# Inner membrane protein YebE (yebE), Escherichia coli

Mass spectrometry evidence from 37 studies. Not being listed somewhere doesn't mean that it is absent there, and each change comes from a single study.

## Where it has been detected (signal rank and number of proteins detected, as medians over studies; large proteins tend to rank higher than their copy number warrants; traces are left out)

- adhered cells | rank 310 of 950 (1 study)
- cultured cells (Escherichia coli with Piromyces finnis) | rank 680 of 1600 (1 study)
- cultured cells | rank 950 of 2000 (29 studies, middle half 740 to 1300)
- cultured cells (Escherichia coli with Escherichia phage hildybeyeler) | rank 1100 of 2400 (1 study)
- biofilm | rank 1200 of 2100 (2 studies, 780 to 1600)

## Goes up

- Escherichia coli W3110 Δrha cells carrying a rhamnose-inducible expression vector, grown in LB; periplasmic hGH production (DsbA signal peptide) vs empty vector: 2.8x (n=3)
- Escherichia coli W3110 Δrha cells carrying a rhamnose-inducible expression vector, grown in LB; periplasmic hGH production (Hbp signal peptide) vs empty vector: 4.3x (n=3)
- Escherichia coli W3110 Δrha cells carrying a rhamnose-inducible expression vector, grown in LB; periplasmic hGH production (OmpA signal peptide) vs empty vector: 3x (n=3)
- Escherichia coli W3110 Δrha cells carrying a rhamnose-inducible expression vector, grown in LB; periplasmic hGH production (PhoA signal peptide) vs empty vector: 2.3x (n=3)
- soluble fraction of E. coli delta metC cells grown in minimal medium to stationary phase; Resc4 expression vs natural metC expression: 1.9x (n=3)

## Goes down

- uropathogenic Escherichia coli CFT073 cells grown in MOPS glucose minimal medium; fur ryhB double deletion vs wild type, anaerobic growth: 2.2x (n=3)
- uropathogenic Escherichia coli CFT073 cells grown in MOPS glucose minimal medium; aerobic vs anaerobic growth, wild type: 28x (n=3)
- Escherichia coli K-12 MG1655 cells grown in MOPS glucose minimal medium; aerobic vs anaerobic growth, wild type: 1.5x (n=3)
- Escherichia coli K-12 cells growing in LB; 90 min outgrowth vs stationary phase (0 min): 2.4x (n=2)
- Escherichia coli K-12 cultures; reduced CM-AMP1 (sub-lethal) vs untreated: 1.7x (n=5)
- Escherichia coli BW25113 cells grown in M9 minimal medium; glucose plus casamino acids vs glucose only, wild type: 2.1x (n=3)
- Escherichia coli BW25113 cells grown in M9 minimal medium; glucose plus casamino acids vs glucose only, argR deletion: 1.6x (n=3)
- Escherichia coli cells grown in M9 minimal medium; glucose plus casamino acids vs glucose only, strain LY177: 2.3x (n=3)

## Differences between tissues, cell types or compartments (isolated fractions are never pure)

- Escherichia coli K-12 MG1655 cells grown in LB to early stationary phase; Tris/Triton X-100-soluble fraction vs Tris-soluble fraction: quantified only in Triton-soluble (n=3)